# COQ3 (Ubiquinone biosynthesis O-methyltransferase, mitochondrial) in Arabidopsis thaliana [O49354]

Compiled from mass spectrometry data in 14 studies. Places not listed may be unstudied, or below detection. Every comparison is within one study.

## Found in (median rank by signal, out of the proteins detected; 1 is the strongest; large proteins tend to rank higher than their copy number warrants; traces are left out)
- seed  #2400 of 7800 (1 study)
- mature pollen  #1900 of 3700 (1 study)
- dry seed  #1700 of 2800 (1 study)
- cultured cells  #2400 of 5100 (2 studies, 2000 to 2700)
- root  #2900 of 7100 (4 studies, 2000 to 3200)
- cell suspension culture  #2800 of 4800 (1 study)
- whole plant  #5800 of 10000 (1 study)

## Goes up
- lon1-1 mutant vs wild type Col-0 — 8-day-old dark-grown seedlings of Arabidopsis thaliana — 2x (n=3)

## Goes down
- 10 mM KNO3 vs 1 mM KNO3, in anac mutant — roots of 11-day-old Arabidopsis thaliana seedlings — 1.8x (n=3)
- 72 h white light vs 0 h (etiolated) — whole seedlings of Arabidopsis thaliana Col-0 grown 3 days in the dark — 1.7x (n=3)
- 96 h white light vs 0 h (etiolated) — whole seedlings of Arabidopsis thaliana Col-0 grown 3 days in the dark — 2x (n=3)

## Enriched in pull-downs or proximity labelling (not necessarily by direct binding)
- MTF BirA mitochondrial pull-down vs wild-type control pull-down — streptavidin pull-downs of mitochondria from Arabidopsis thaliana root cell cultures — 3.6x (n=3)
- mRACE pull-down of MTF-labelled mitochondria vs wild-type negative control, root cultures — mRACE affinity purifications from Arabidopsis thaliana root cultures — 2x (n=3)